# CHLRE_02g079600v5 phenylalanine--tRNA ligase, Chlamydomonas reinhardtii

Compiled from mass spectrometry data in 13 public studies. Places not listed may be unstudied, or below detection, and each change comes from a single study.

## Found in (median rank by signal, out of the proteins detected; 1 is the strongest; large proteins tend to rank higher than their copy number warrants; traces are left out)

* cultured cells: rank 870 of 2600 (11 studies, middle half 580 to 970)

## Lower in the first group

* very low CO2 (24 h) vs high CO2, in wild type — Chlamydomonas reinhardtii CC-4349 cells grown photoautotrophically — 1.7-fold (n=6)

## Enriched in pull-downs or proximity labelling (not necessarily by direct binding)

* HA-tagged uS3 pull-down (chloramphenicol) vs wild-type untagged control pull-down — anti-HA pull-downs from Chlamydomonas reinhardtii cells — quantified only in uS3 chloramphenicol (n=3)
* uL5c-HA pull-down vs untagged control, both after 15 min at 40 °C — anti-HA pull-downs of plastid ribosomes (uL5c-HA) from Chlamydomonas reinhardtii CC-1690 cells vs anti-HA pull-downs from Chlamydomonas reinhardtii CC-1690 cells without HA-tagged protein — 12-fold (n=3)
* uL5c-HA pull-down vs untagged control, both after 180 min at 40 °C — anti-HA pull-downs of plastid ribosomes (uL5c-HA) from Chlamydomonas reinhardtii CC-1690 cells vs anti-HA pull-downs from Chlamydomonas reinhardtii CC-1690 cells without HA-tagged protein — 49-fold (n=3)